== A0A0K8R808 (putative ribosomal protein, partial), Ixodes ricinus ==

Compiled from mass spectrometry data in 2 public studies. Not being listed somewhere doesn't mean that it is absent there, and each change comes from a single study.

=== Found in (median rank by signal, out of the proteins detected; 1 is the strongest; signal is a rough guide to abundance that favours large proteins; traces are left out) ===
- midgut: rank 520 of 800 (1 study)

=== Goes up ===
- midgut of adult female Ixodes ricinus ticks | 3 days of feeding vs unfed | quantified only in 3 days fed (n=3)
- midgut of adult female Ixodes ricinus ticks | 11 days after detachment vs unfed | quantified only in 11 days after detach (n=3)